Slc10a4 Sodium/bile acid cotransporter 4, Mus musculus [Q3UEZ8]

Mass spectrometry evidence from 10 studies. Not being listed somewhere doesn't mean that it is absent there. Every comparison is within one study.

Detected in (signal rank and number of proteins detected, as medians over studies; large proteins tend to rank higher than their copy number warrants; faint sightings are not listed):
striatum | no. 3300 of 5700 (3 studies, 1800 to 5100)
Neuro-2a cells | no. 4100 of 7200 (2 studies, 3800 to 4500)
cerebral cortex | no. 5500 of 8600 (1 study)

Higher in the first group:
synaptic membrane fraction from striatum of mice; glutamatergic neuron-specific Fbxo7 knockout vs wild type: 1.7-fold (n=3)

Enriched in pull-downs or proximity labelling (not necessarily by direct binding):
biotinylated proteins captured from hippocampal CA1 of mice; PSD95-TurboID in stratum radiatum vs control TurboID: quantified only in Stratum radiatum (n=4)
streptavidin pull-downs from striatum of adult mice with APEX2 expressed in dopaminergic neurons; APEX2 labeling vs APEX2-negative control: quantified only in Str APEX2 (n=4)
streptavidin pull-downs of APEX2-biotinylated proteins from the striatum of adult mice with Anxa1-Cre-targeted dopamine axons; Anxa1-Cre APEX2 pull-down vs Cre-negative control, Lrrk2 G2019S vehicle: 6.1-fold (n=3)

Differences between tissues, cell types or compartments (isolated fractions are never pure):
Mus musculus; cranial vs spinal motor neurons, both untreated at 0 h: 5.6-fold lower (n=2)